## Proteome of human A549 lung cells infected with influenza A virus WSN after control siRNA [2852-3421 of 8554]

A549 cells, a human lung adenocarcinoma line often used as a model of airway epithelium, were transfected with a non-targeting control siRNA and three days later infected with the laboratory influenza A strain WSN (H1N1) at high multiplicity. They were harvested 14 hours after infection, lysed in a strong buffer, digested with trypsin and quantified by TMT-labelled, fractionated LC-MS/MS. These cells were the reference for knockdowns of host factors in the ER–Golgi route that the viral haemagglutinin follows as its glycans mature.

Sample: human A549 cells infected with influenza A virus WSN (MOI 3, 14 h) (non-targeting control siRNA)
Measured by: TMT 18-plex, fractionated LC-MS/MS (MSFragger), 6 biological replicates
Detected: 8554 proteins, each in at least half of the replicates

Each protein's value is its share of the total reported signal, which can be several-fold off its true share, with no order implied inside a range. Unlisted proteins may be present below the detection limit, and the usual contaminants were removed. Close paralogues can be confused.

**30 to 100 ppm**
AAAS Aladin
ABHD11 sn-1-specific diacylglycerol lipase ABHD11
ABHD16A Phosphatidylserine lipase ABHD16A
ABTB3 Ankyrin repeat- and BTB/POZ domain-containing protein 3
ACAD10 Acyl-CoA dehydrogenase family member 10
ACAD11 Acyl-CoA dehydrogenase family member 11
ACOT13 Acyl-coenzyme A thioesterase 13
ACOT8 Acyl-coenzyme A thioesterase 8
ACSS1 Acetyl-coenzyme A synthetase 2-like, mitochondrial
ACTBL2 Beta-actin-like protein 2
ACTR6 Actin-related protein 6
ADA Adenosine deaminase
ADAM9 Disintegrin and metalloproteinase domain-containing protein 9
ADD2 Beta-adducin
ADK Adenosine kinase
ADPGK ADP-dependent glucokinase
ADSL Adenylosuccinate lyase
AGO1 Protein argonaute-1
AHCYL2 Adenosylhomocysteinase 3
AK1 Adenylate kinase isoenzyme 1
AKR7A2 Aflatoxin B1 aldehyde reductase member 2
AKT2 RAC-beta serine/threonine-protein kinase
ALDH5A1 Succinate-semialdehyde dehydrogenase, mitochondrial
AMPD2 AMP deaminase 2
ANAPC10 Anaphase-promoting complex subunit 10
ANO10 Anoctamin-10
ANP32E Acidic leucine-rich nuclear phosphoprotein 32 family member E
AP1B1 AP-1 complex subunit beta-1
ARF6 ADP-ribosylation factor 6
ARFGAP3 ADP-ribosylation factor GTPase-activating protein 3
ARHGAP1 Rho GTPase-activating protein 1
ARHGAP12 Rho GTPase-activating protein 12
ARHGAP26 Rho GTPase-activating protein 26
ARHGAP29 Rho GTPase-activating protein 29
ARHGAP5 Rho GTPase-activating protein 5
ARHGEF28 Rho guanine nucleotide exchange factor 28
ARID1B AT-rich interactive domain-containing protein 1B
ARL6IP5 PRA1 family protein 3
ARL8B ADP-ribosylation factor-like protein 8B
ARMC8 Armadillo repeat-containing protein 8
ARMCX3 Armadillo repeat-containing X-linked protein 3
ARPC1A Actin-related protein 2/3 complex subunit 1A
ARPC5L Actin-related protein 2/3 complex subunit 5-like protein
ARRB1 Beta-arrestin-1
ARSL Arylsulfatase L
ATP5MK ATP synthase F(0) complex subunit k, mitochondrial
ATP6V1F V-type proton ATPase subunit F
ATP7A Copper-transporting ATPase 1
ATP8B1 Phospholipid-transporting ATPase IC
ATRAID All-trans retinoic acid-induced differentiation factor
AUH Methylglutaconyl-CoA hydratase, mitochondrial
AVL9 Late secretory pathway protein AVL9 homolog
B2M Beta-2-microglobulin
BAG6 Large proline-rich protein BAG6
BAIAP2 BAR/IMD domain-containing adapter protein 2
BBX HMG box transcription factor BBX
BCL9L B-cell CLL/lymphoma 9-like protein
BICD2 Protein bicaudal D homolog 2
BIN1 Myc box-dependent-interacting protein 1
BLTP2 Bridge-like lipid transfer protein family member 2
BPHL Serine hydrolase BPHL
BRD2 Bromodomain-containing protein 2
BRD8 Bromodomain-containing protein 8
BTN2A1 Butyrophilin subfamily 2 member A1
BUD23 18S rRNA (guanine-N(7))-methyltransferase
C19orf47 Uncharacterized protein C19orf47
C8orf33 UPF0488 protein C8orf33
CACNA2D1 Voltage-dependent calcium channel subunit alpha-2/delta-1
CAMSAP1 Calmodulin-regulated spectrin-associated protein 1
CANT1 Soluble calcium-activated nucleotidase 1
CARMIL1 F-actin-uncapping protein LRRC16A
CBX8 Chromobox protein homolog 8
CC2D1A Coiled-coil and C2 domain-containing protein 1A
CCDC25 Coiled-coil domain-containing protein 25
CCDC59 Thyroid transcription factor 1-associated protein 26
CD47 Leukocyte surface antigen CD47
CDC16 Cell division cycle protein 16 homolog
CDC23 Cell division cycle protein 23 homolog
CDK1 Cyclin-dependent kinase 1
CDK5RAP2 CDK5 regulatory subunit-associated protein 2
CDK7 Cyclin-dependent kinase 7
CDK9 Cyclin-dependent kinase 9
CDKN2AIPNL CDKN2AIP N-terminal-like protein
CEP131 Centrosomal protein of 131 kDa
CEP350 Centrosome-associated protein 350
CETN2 Centrin-2
CETN3 Centrin-3
CHCHD6 MICOS complex subunit MIC25
CKMT1A Creatine kinase U-type, mitochondrial
CLASRP CLK4-associating serine/arginine rich protein
CLEC16A Protein CLEC16A
CLU Clusterin
CMTM6 CKLF-like MARVEL transmembrane domain-containing protein 6
CNBP CCHC-type zinc finger nucleic acid binding protein
CNOT10 CCR4-NOT transcription complex subunit 10
CNOT2 CCR4-NOT transcription complex subunit 2
COG3 Conserved oligomeric Golgi complex subunit 3
COG5 Conserved oligomeric Golgi complex subunit 5
COQ9 Ubiquinone biosynthesis protein COQ9, mitochondrial
COX17 Cytochrome c oxidase copper chaperone
COX7A2 Cytochrome c oxidase subunit 7A2, mitochondrial
CPNE7 Copine-7
CREBBP CREB-binding protein
CROCC Rootletin
CRTAP Cartilage-associated protein
CSGALNACT1 Chondroitin sulfate N-acetylgalactosaminyltransferase 1
CSK Tyrosine-protein kinase CSK
CSTF2T Cleavage stimulation factor subunit 2 tau variant
CTDP1 RNA polymerase II subunit A C-terminal domain phosphatase
CTPS2 CTP synthase 2
CTSZ Cathepsin Z
CWC27 Spliceosome-associated protein CWC27 homolog
CWF19L1 CWF19-like protein 1
CXADR Coxsackievirus and adenovirus receptor
CXXC1 CXXC-type zinc finger protein 1
CYBC1 Cytochrome b-245 chaperone 1
CYFIP2 Cytoplasmic FMR1-interacting protein 2
CYP1B1 Cytochrome P450 1B1
DAD1 Dolichyl-diphosphooligosaccharide--protein glycosyltransferase subunit DAD1
DAGLB Diacylglycerol lipase-beta
DAXX Death domain-associated protein 6
DAZAP1 DAZ-associated protein 1
DBR1 Lariat debranching enzyme
DCAKD Dephospho-CoA kinase domain-containing protein
DCBLD2 Discoidin, CUB and LCCL domain-containing protein 2
DCK Deoxycytidine kinase
DDT D-dopachrome decarboxylase
DDX20 Probable ATP-dependent RNA helicase DDX20
DDX51 ATP-dependent RNA helicase DDX51
DERA Deoxyribose-phosphate aldolase
DFFA DNA fragmentation factor subunit alpha
DGCR8 Microprocessor complex subunit DGCR8
DGUOK Deoxyguanosine kinase, mitochondrial
DHRS1 Dehydrogenase/reductase SDR family member 1
DHX35 Probable ATP-dependent RNA helicase DHX35
DHX40 Probable ATP-dependent RNA helicase DHX40
DIS3L2 DIS3-like exonuclease 2
DLGAP5 Disks large-associated protein 5
DMAP1 DNA methyltransferase 1-associated protein 1
DNAJB12 DnaJ homolog subfamily B member 12
DNAJC1 DnaJ homolog subfamily C member 1
DNAJC14 DnaJ homolog subfamily C member 14
DNPEP Aspartyl aminopeptidase
DPF2 Zinc finger protein ubi-d4
DPY19L1 Protein C-mannosyl-transferase DPY19L1
DRG2 Developmentally-regulated GTP-binding protein 2
DSN1 Kinetochore-associated protein DSN1 homolog
DUS2 tRNA-dihydrouridine(20) synthase [NAD(P)+]-like
DUS3L tRNA-dihydrouridine(47) synthase [NAD(P)(+)]-like
DYNC2H1 Cytoplasmic dynein 2 heavy chain 1
ECE1 Endothelin-converting enzyme 1
ECI1 Enoyl-CoA delta isomerase 1, mitochondrial
EIF1 Eukaryotic translation initiation factor 1
EIF2B1 Translation initiation factor eIF2B subunit alpha
EIF2B3 Translation initiation factor eIF2B subunit gamma
EIF2B4 Translation initiation factor eIF2B subunit delta
EIF3K Eukaryotic translation initiation factor 3 subunit K
EIF4ENIF1 Eukaryotic translation initiation factor 4E transporter
EML1 Echinoderm microtubule-associated protein-like 1
EPB41 Protein 4.1
EPHB4 Ephrin type-B receptor 4
EPN1 Epsin-1
ERAL1 GTPase Era, mitochondrial
ERCC2 General transcription and DNA repair factor IIH helicase subunit XPD
ERCC6 DNA excision repair protein ERCC-6
ETFDH Electron transfer flavoprotein-ubiquinone oxidoreductase, mitochondrial
ETHE1 Persulfide dioxygenase ETHE1, mitochondrial
EXOC2 Exocyst complex component 2
EXOC3 Exocyst complex component 3
EXOC6 Exocyst complex component 6
FADS1 Acyl-CoA (8-3)-desaturase
FAF1 FAS-associated factor 1
FAM162A Protein FAM162A
FBXL18 F-box/LRR-repeat protein 18
FBXO22 F-box only protein 22
FDFT1 Squalene synthase
FDPS Farnesyl pyrophosphate synthase
FDX1 Adrenodoxin, mitochondrial
FERMT2 Fermitin family homolog 2
FIP1L1 Pre-mRNA 3'-end-processing factor FIP1
FIS1 Mitochondrial fission 1 protein
FMNL1 Formin-like protein 1
FMR1 Fragile X messenger ribonucleoprotein 1
FNBP4 Formin-binding protein 4
FOXRED1 FAD-dependent oxidoreductase domain-containing protein 1
GABARAP Gamma-aminobutyric acid receptor-associated protein
GABPA GA-binding protein alpha chain
GAK Cyclin-G-associated kinase
GALE UDP-glucose 4-epimerase
GALNS N-acetylgalactosamine-6-sulfatase
GALNT10 Polypeptide N-acetylgalactosaminyltransferase 10
GATAD2A Transcriptional repressor p66-alpha
GATM Glycine amidinotransferase, mitochondrial
GGCT Gamma-glutamylcyclotransferase
GIGYF1 GRB10-interacting GYF protein 1
GIPC1 PDZ domain-containing protein GIPC1
GIT1 ARF GTPase-activating protein GIT1
GMDS GDP-mannose 4,6 dehydratase
GNL3L Guanine nucleotide-binding protein-like 3-like protein
GOLM2 Protein GOLM2
GPAT4 Glycerol-3-phosphate acyltransferase 4
GPHN Gephyrin
GPS2 G protein pathway suppressor 2
GRAMD1B Protein Aster-B
GRB2 Growth factor receptor-bound protein 2
GRIPAP1 GRIP1-associated protein 1
GSTM3 Glutathione S-transferase Mu 3
GSTZ1 Maleylacetoacetate isomerase
GYS1 Glycogen [starch] synthase, muscle
HAGH Hydroxyacylglutathione hydrolase, mitochondrial
HAT1 Histone acetyltransferase type B catalytic subunit
HAUS6 HAUS augmin-like complex subunit 6
HDGFL3 Hepatoma-derived growth factor-related protein 3
HDHD5 Haloacid dehalogenase-like hydrolase domain-containing 5
HEATR3 HEAT repeat-containing protein 3
HELZ Probable helicase with zinc finger domain
HERC5 E3 ISG15--protein ligase HERC5
HIRA Protein HIRA
HIVEP2 Transcription factor HIVEP2
HPRT1 Hypoxanthine-guanine phosphoribosyltransferase
HS2ST1 Heparan sulfate 2-O-sulfotransferase 1
HSPA13 Heat shock 70 kDa protein 13
HSPBP1 Hsp70-binding protein 1
ICE1 Little elongation complex subunit 1
IDI1 Isopentenyl-diphosphate Delta-isomerase 1
IMUP Immortalization up-regulated protein
INTS11 Integrator complex subunit 11
INTS3 Integrator complex subunit 3
INTS4 Integrator complex subunit 4
INTS9 Integrator complex subunit 9
IREB2 Iron-responsive element-binding protein 2
IRGQ Immunity-related GTPase family Q protein
ISCU Iron-sulfur cluster assembly enzyme ISCU
ITPR2 Inositol 1,4,5-trisphosphate-gated calcium channel ITPR2
IVD Isovaleryl-CoA dehydrogenase, mitochondrial
JAK1 Tyrosine-protein kinase JAK1
KDM2A Lysine-specific demethylase 2A
KDM5C Lysine-specific demethylase 5C
KIAA0319L Dyslexia-associated protein KIAA0319-like protein
KIAA1217 Sickle tail protein homolog
KIF15 Kinesin-like protein KIF15
KIF1B Kinesin-like protein KIF1B
KIF2C Kinesin-like protein KIF2C
KMT2A Histone-lysine N-methyltransferase 2A
KPNA6 Importin subunit alpha-7
KYAT3 Kynurenine--oxoglutarate transaminase 3
LAMTOR1 Ragulator complex protein LAMTOR1
LEO1 RNA polymerase-associated protein LEO1
LGALS3BP Galectin-3-binding protein
LLGL1 Lethal(2) giant larvae protein homolog 1
LLPH Protein LLP homolog
LMAN2L VIP36-like protein
LNPK Endoplasmic reticulum junction formation protein lunapark
LOXL2 Lysyl oxidase homolog 2
LPCAT2 Lysophosphatidylcholine acyltransferase 2
LRRC8A Volume-regulated anion channel subunit LRRC8A
LRWD1 Leucine-rich repeat and WD repeat-containing protein 1
LYN Tyrosine-protein kinase Lyn
LYPLA1 Acyl-protein thioesterase 1
MAFG Transcription factor MafG
MAFK Transcription factor MafK
MAN1B1 Endoplasmic reticulum mannosyl-oligosaccharide 1,2-alpha-mannosidase
MAOA Amine oxidase [flavin-containing] A
MAP4K4 Mitogen-activated protein kinase kinase kinase kinase 4
MAP4K5 Mitogen-activated protein kinase kinase kinase kinase 5
MCAT Malonyl-CoA-acyl carrier protein transacylase, mitochondrial
MCTS1 Malignant T-cell-amplified sequence 1
MED16 Mediator of RNA polymerase II transcription subunit 16
MET Hepatocyte growth factor receptor
METTL13 eEF1A lysine and N-terminal methyltransferase
METTL3 N(6)-adenosine-methyltransferase catalytic subunit METTL3
MGAT1 Alpha-1,3-mannosyl-glycoprotein 2-beta-N-acetylglucosaminyltransferase
MGME1 Mitochondrial genome maintenance exonuclease 1
MICOS10 MICOS complex subunit MIC10
MIDEAS Mitotic deacetylase-associated SANT domain protein
MINK1 Misshapen-like kinase 1
MITF Microphthalmia-associated transcription factor
MIX23 Protein MIX23
MLKL Mixed lineage kinase domain-like protein
MMTAG2 Multiple myeloma tumor-associated protein 2
MPZL1 Myelin protein zero-like protein 1
MRC2 C-type mannose receptor 2
MRPL10 Large ribosomal subunit protein uL10m
MRPL14 Large ribosomal subunit protein uL14m
MRPL19 Large ribosomal subunit protein bL19m
MRPL4 Large ribosomal subunit protein uL4m
MRPL43 Large ribosomal subunit protein mL43
MRPS16 Small ribosomal subunit protein bS16m
MRPS18B Small ribosomal subunit protein mS40
MRPS23 Small ribosomal subunit protein mS23
MRPS34 Small ribosomal subunit protein mS34
MRTFB Myocardin-related transcription factor B
MTERF4 Transcription termination factor 4, mitochondrial
MTFR1 Mitochondrial fission regulator 1
MYO9B Unconventional myosin-IXb
NAA35 N-alpha-acetyltransferase 35, NatC auxiliary subunit
NADK2 NAD kinase 2, mitochondrial
NAP1L4 Nucleosome assembly protein 1-like 4
NARS2 Asparaginyl-tRNA synthetase
NBEA Neurobeachin
NBEAL1 Neurobeachin-like protein 1
NCBP2 Nuclear cap-binding protein subunit 2
NDC1 Nucleoporin NDC1
NDRG1 Protein NDRG1
NDUFA2 NADH dehydrogenase [ubiquinone] 1 alpha subcomplex subunit 2
NDUFA6 NADH dehydrogenase [ubiquinone] 1 alpha subcomplex subunit 6
NDUFAF3 NADH dehydrogenase [ubiquinone] 1 alpha subcomplex assembly factor 3
NDUFB3 NADH dehydrogenase [ubiquinone] 1 beta subcomplex subunit 3
NDUFS5 NADH dehydrogenase [ubiquinone] iron-sulfur protein 5
NELFB Negative elongation factor B
NF2 Merlin
NFKB2 Nuclear factor NF-kappa-B p100 subunit
NIF3L1 NIF3-like protein 1
NIPSNAP3A Protein NipSnap homolog 3A
NMD3 60S ribosomal export protein NMD3
NOB1 RNA-binding protein NOB1
NOL12 Nucleolar protein 12
NOSIP Nitric oxide synthase-interacting protein
NOVA2 RNA-binding protein Nova-2
NR3C1 Glucocorticoid receptor
NSD3 Histone-lysine N-methyltransferase NSD3
NSMCE3 Non-structural maintenance of chromosomes element 3 homolog
NT5C 5'(3')-deoxyribonucleotidase, cytosolic type
NT5C2 Cytosolic purine 5'-nucleotidase
NT5C3A Cytosolic 5'-nucleotidase 3A
NUBPL Iron-sulfur cluster transfer protein NUBPL
NUMBL Numb-like protein
NUP43 Nucleoporin Nup43
NUP62 Nuclear pore glycoprotein p62
NUTF2 Nuclear transport factor 2
OGA Protein O-GlcNAcase
OPA3 Optic atrophy 3 protein
OPTN Optineurin
ORC2 Origin recognition complex subunit 2
ORMDL2 ORM1-like protein 2
OSBP Oxysterol-binding protein 1
OXSR1 Serine/threonine-protein kinase OSR1
PAIP1 Polyadenylate-binding protein-interacting protein 1
PALS1 Protein PALS1
PAPOLA Poly(A) polymerase alpha
PAPSS1 Bifunctional 3'-phosphoadenosine 5'-phosphosulfate synthase 1
PATJ InaD-like protein
PATL1 Protein PAT1 homolog 1
PAXBP1 PAX3- and PAX7-binding protein 1
PCCA Propionyl-CoA carboxylase alpha chain, mitochondrial
PCNT Pericentrin
PDE8A High affinity cAMP-specific and IBMX-insensitive 3',5'-cyclic phosphodiesterase 8A
PDK3 [Pyruvate dehydrogenase (acetyl-transferring)] kinase isozyme 3, mitochondrial
PDLIM7 PDZ and LIM domain protein 7
PELO Protein pelota homolog
PEX1 Peroxisomal ATPase PEX1
PGLS 6-phosphogluconolactonase
PGM3 Phosphoacetylglucosamine mutase
PHC2 Polyhomeotic-like protein 2
PHF20L1 PHD finger protein 20-like protein 1
PHKB Phosphorylase b kinase regulatory subunit beta
PHRF1 PHD and RING finger domain-containing protein 1
PHYH Phytanoyl-CoA dioxygenase, peroxisomal
PITPNB Phosphatidylinositol transfer protein beta isoform
PKD2 Polycystin-2
PKP4 Plakophilin-4
PLBD2 Putative phospholipase B-like 2
PLD3 5'-3' exonuclease PLD3
PLEKHA6 Pleckstrin homology domain-containing family A member 6
PLK1 Serine/threonine-protein kinase PLK1
PML Protein PML
PMVK Phosphomevalonate kinase
PNPLA8 Calcium-independent phospholipase A2-gamma
POLD2 DNA polymerase delta subunit 2
POLE DNA polymerase epsilon catalytic subunit A
POLR1C DNA-directed RNA polymerases I and III subunit RPAC1
POLR1G DNA-directed RNA polymerase I subunit RPA34
PPFIBP1 Liprin-beta-1
PPIL4 Peptidyl-prolyl cis-trans isomerase-like 4
PPP1R12B Protein phosphatase 1 regulatory subunit 12B
PPP1R7 Protein phosphatase 1 regulatory subunit 7
PPP1R8 Nuclear inhibitor of protein phosphatase 1
PPP3CA Protein phosphatase 3 catalytic subunit alpha
PPP6C Serine/threonine-protein phosphatase 6 catalytic subunit
PRC1 Protein regulator of cytokinesis 1
PREP Prolyl endopeptidase
PREPL Prolyl endopeptidase-like
PRIM2 DNA primase large subunit
PRNP Major prion protein
PROSER2 Proline and serine-rich protein 2
PRPF38B Pre-mRNA-splicing factor 38B
PRR12 Proline-rich protein 12
PSMB4 Proteasome subunit beta type-4
PSMD10 26S proteasome non-ATPase regulatory subunit 10
PSMF1 Proteasome inhibitor PI31 subunit
PSPH Phosphoserine phosphatase
PTCD1 Pentatricopeptide repeat-containing protein 1, mitochondrial
PTGR3 Prostaglandin reductase 3
PTMS Parathymosin
PURA Transcriptional activator protein Pur-alpha
PURB Transcriptional regulator protein Pur-beta
PYCR3 Pyrroline-5-carboxylate reductase 3
QDPR Dihydropteridine reductase
R3HDM2 R3H domain-containing protein 2
RAB22A Ras-related protein Rab-22A
RABL3 Rab-like protein 3
RAC2 Ras-related C3 botulinum toxin substrate 2
RAD18 E3 ubiquitin-protein ligase RAD18
RALA Ras-related protein Ral-A
RALGAPB Ral GTPase-activating protein subunit beta
RBBP4 Histone-binding protein RBBP4
RBM22 Pre-mRNA-splicing factor RBM22
RBM42 RNA-binding protein 42
RBM45 RNA-binding protein 45
RBMS2 RNA-binding motif, single-stranded-interacting protein 2
RCOR1 REST corepressor 1
REEP4 Receptor expression-enhancing protein 4
RER1 Protein RER1
RHOT1 Mitochondrial Rho GTPase 1
RHOT2 Mitochondrial Rho GTPase 2
RIDA 2-iminobutanoate/2-iminopropanoate deaminase
RIOK2 Serine/threonine-protein kinase RIO2
RIOX1 Ribosomal oxygenase 1
RNF13 E3 ubiquitin-protein ligase RNF13
RP2 Protein XRP2
RPP30 Ribonuclease P protein subunit p30
RRAS2 Ras-related protein R-Ras2
RSU1 Ras suppressor protein 1
RTL8B Retrotransposon Gag-like protein 8B
SAMHD1 Deoxynucleoside triphosphate triphosphohydrolase SAMHD1
SAP130 Histone deacetylase complex subunit SAP130
SAR1A Small COPII coat GTPase SAR1A
SARS1 Serine--tRNA ligase, cytoplasmic
SCAMP1 Secretory carrier-associated membrane protein 1
SCAMP4 Secretory carrier-associated membrane protein 4
SCARB1 Scavenger receptor class B member 1
SCD5 Stearoyl-CoA desaturase 5
SCRN1 Secernin-1
SEC23B Protein transport protein Sec23B
SEC24B Protein transport protein Sec24B
SEC24D Protein transport protein Sec24D
SERPINE1 Plasminogen activator inhibitor 1
SF3B4 Splicing factor 3B subunit 4
SH2D4A SH2 domain-containing protein 4A
SH3BGRL3 SH3 domain-binding glutamic acid-rich-like protein 3
SHC1 SHC-transforming protein 1
SHCBP1 SHC SH2 domain-binding protein 1
SLC15A4 Solute carrier family 15 member 4
SLC16A3 Monocarboxylate transporter 4
SLC25A19 Mitochondrial thiamine pyrophosphate carrier
SLC26A2 Sulfate transporter
SLC30A1 Proton-coupled zinc antiporter SLC30A1
SLC30A9 Proton-coupled zinc antiporter SLC30A9, mitochondrial
SLC35B2 Adenosine 3'-phospho 5'-phosphosulfate transporter 1
SLC38A1 Sodium-coupled neutral amino acid symporter 1
SLC38A2 Sodium-coupled neutral amino acid symporter 2
SLFN5 Schlafen family member 5
SMS Spermine synthase
SNX3 Sorting nexin-3
SNX8 Sorting nexin-8
SOAT1 Sterol O-acyltransferase 1
SPOUT1 28S rRNA (uridine-N(3))-methyltransferase
SPRYD4 SPRY domain-containing protein 4
SPRYD7 SPRY domain-containing protein 7
SQSTM1 Sequestosome-1
SRI Sorcin
SSR4 Translocon-associated protein subunit delta
STEEP1 STING ER exit protein
STK24 Serine/threonine-protein kinase 24
STRIP1 Striatin-interacting protein 1
STUB1 E3 ubiquitin-protein ligase CHIP
STX18 Syntaxin-18
STXBP2 Syntaxin-binding protein 2
SUDS3 Sin3 histone deacetylase corepressor complex component SDS3
SUGP1 SURP and G-patch domain-containing protein 1
SUMF2 Inactive C-alpha-formylglycine-generating enzyme 2
SURF1 Surfeit locus protein 1
SYPL1 Synaptophysin-like protein 1
TACC2 Transforming acidic coiled-coil-containing protein 2
TAF4 Transcription initiation factor TFIID subunit 4
TAF5 Transcription initiation factor TFIID subunit 5
TAF6 Transcription initiation factor TFIID subunit 6
TAP2 Antigen peptide transporter 2
TARBP2 RISC-loading complex subunit TARBP2
TATDN1 Deoxyribonuclease TATDN1
TBC1D10B TBC1 domain family member 10B
TBC1D5 TBC1 domain family member 5
TBK1 Serine/threonine-protein kinase TBK1
TCIRG1 V-type proton ATPase 116 kDa subunit a 3
TDRD7 Tudor domain-containing protein 7
TDRKH Tudor and KH domain-containing protein
TELO2 Telomere length regulation protein TEL2 homolog
TENT4B Terminal nucleotidyltransferase 4B
TERF2IP Telomeric repeat-binding factor 2-interacting protein 1
TFDP1 Transcription factor Dp-1
TFG Protein TFG
TFIP11 Tuftelin-interacting protein 11
TGFBI Transforming growth factor-beta-induced protein ig-h3
THNSL1 Threonine synthase-like 1
THYN1 Thymocyte nuclear protein 1
TIMELESS Protein timeless homolog
TIMM8A Mitochondrial import inner membrane translocase subunit Tim8 A
TIMM9 Mitochondrial import inner membrane translocase subunit Tim9
TIMMDC1 Complex I assembly factor TIMMDC1, mitochondrial
TM9SF1 Transmembrane 9 superfamily member 1
TMA16 Translation machinery-associated protein 16
TMEM131 Transmembrane protein 131
TMEM141 Transmembrane protein 141
TMEM245 Transmembrane protein 245
TMEM263 Transmembrane protein 263
TMEM70 Transmembrane protein 70, mitochondrial
TMEM87A Transmembrane protein 87A
TNKS Poly [ADP-ribose] polymerase tankyrase-1
TOE1 Target of EGR1 protein 1
TPP1 Tripeptidyl-peptidase 1
TRAFD1 TRAF-type zinc finger domain-containing protein 1
TRAPPC3 Trafficking protein particle complex subunit 3
TRIM27 Zinc finger protein RFP
TRIM47 E3 ubiquitin-protein ligase TRIM47
TRIM56 E3 ubiquitin-protein ligase TRIM56
TRIP10 Cdc42-interacting protein 4
TRIP4 Activating signal cointegrator 1
TSG101 Tumor susceptibility gene 101 protein
TTC1 Tetratricopeptide repeat protein 1
TTC13 Tetratricopeptide repeat protein 13
TXNDC9 Thioredoxin domain-containing protein 9
UBA52 Ubiquitin-ribosomal protein eL40 fusion protein
UBASH3B Ubiquitin-associated and SH3 domain-containing protein B
UBE2H Ubiquitin-conjugating enzyme E2 H
UBE2N Ubiquitin-conjugating enzyme E2 N
UBE2V2 Ubiquitin-conjugating enzyme E2 variant 2
UBE3C Ubiquitin-protein ligase E3C
UBQLN2 Ubiquilin-2
UBXN1 UBX domain-containing protein 1
UFSP2 Ufm1-specific protease 2
USP15 Ubiquitin carboxyl-terminal hydrolase 15
VAMP3 Vesicle-associated membrane protein 3
VARS2 Valine--tRNA ligase, mitochondrial
VPS26A Vacuolar protein sorting-associated protein 26A
VPS33A Vacuolar protein sorting-associated protein 33A
VPS35L VPS35 endosomal protein-sorting factor-like
VPS41 Vacuolar protein sorting-associated protein 41 homolog
VPS72 Vacuolar protein sorting-associated protein 72 homolog
VRK2 Serine/threonine-protein kinase VRK2
WASF2 Actin-binding protein WASF2
WDFY1 WD repeat and FYVE domain-containing protein 1
WDR4 tRNA (guanine-N(7)-)-methyltransferase non-catalytic subunit WDR4
WDR44 WD repeat-containing protein 44
WDR48 WD repeat-containing protein 48
WDR55 WD repeat-containing protein 55
WDR62 WD repeat-containing protein 62
WIPF2 WAS/WASL-interacting protein family member 2
WWOX WW domain-containing oxidoreductase
WWP2 NEDD4-like E3 ubiquitin-protein ligase WWP2
XPNPEP1 Xaa-Pro aminopeptidase 1
YBX3 Y-box-binding protein 3
YEATS4 YEATS domain-containing protein 4
YKT6 Synaptobrevin homolog YKT6
YTHDF1 YTH domain-containing family protein 1
YTHDF2 YTH domain-containing family protein 2
ZBTB7B Zinc finger and BTB domain-containing protein 7B
ZDHHC5 Palmitoyltransferase ZDHHC5
ZFHX3 Zinc finger homeobox protein 3
ZFP91 E3 ubiquitin-protein ligase ZFP91
ZFPL1 Zinc finger protein-like 1
ZFYVE16 Zinc finger FYVE domain-containing protein 16
ZNF384 Zinc finger protein 384
ZNF48 Zinc finger protein 48
ZNF532 Zinc finger protein 532
ZNF579 Zinc finger protein 579
ZNF609 Zinc finger protein 609
ZNF622 Cytoplasmic 60S subunit biogenesis factor ZNF622
ZNF768 Zinc finger protein 768
ZNF800 Zinc finger protein 800
ZYX Zyxin